SIX2, Homeobox protein SIX2, Homo sapiens [Q9NPC8]

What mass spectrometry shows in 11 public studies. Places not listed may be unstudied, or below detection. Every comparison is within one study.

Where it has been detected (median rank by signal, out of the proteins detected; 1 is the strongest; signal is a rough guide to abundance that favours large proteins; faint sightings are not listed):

MDA-MB-231-LM2 cells  #2200 of 5600 (1 study)
SUM159PT cells  #2900 of 5600 (1 study)
MDA-MB-468 cells  #3200 of 5600 (1 study)
BT-474 cells  #3500 of 5600 (1 study)
D283 Med cells  #6500 of 9600 (1 study)

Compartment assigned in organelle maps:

nucleus  HEK293 cells

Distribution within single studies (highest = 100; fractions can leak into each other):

soft tissue cancer cell lines 100, thyroid cancer cells 46, bone cancer cell lines 9, biliary tract cancer cell lines 5, down to autonomic ganglia cancer cell lines 4
MDA-MB-453 cells 100, HCC1599 cells 67, HCC2157 cells 55, SUM185PE cells 38, down to MDA-MB-231 cells 18
HEK293T cells 100, Jurkat cells 35, SK-N-AS cells 18, CAL-33 cells 14

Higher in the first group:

human HEK293T cells; chronic heat stress 39 °C for 1 day vs 37 °C, wild type: 1.7× (n=3)
H9 human embryonic stem cells differentiating into induced neurons by NGN2 induction; day 1 vs day 0 of neuronal differentiation: 1.3× (n=2)
H9 human embryonic stem cells differentiating into induced neurons by NGN2 induction; day 2 vs day 0 of neuronal differentiation: 1.3× (n=2)
H9 human embryonic stem cells differentiating into induced neurons by NGN2 induction; day 4 vs day 0 of neuronal differentiation: 2.5× (n=2)
H9 human embryonic stem cells differentiating into induced neurons by NGN2 induction; day 6 vs day 0 of neuronal differentiation: 4× (n=2); this study has 3 more such comparisons
early-stage non-small cell lung cancer tumours; large cell neuroendocrine carcinoma vs adenocarcinoma: 4.5× (n=10)
human PSN1 pancreatic cancer cells; JNJ-64619178 plus indisulam (96 h) vs DMSO: 1.5× (n=8)

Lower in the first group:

human HFFF-TERT fibroblasts; vaccinia virus 8 h vs 18 h mock: 1.9× (n=3)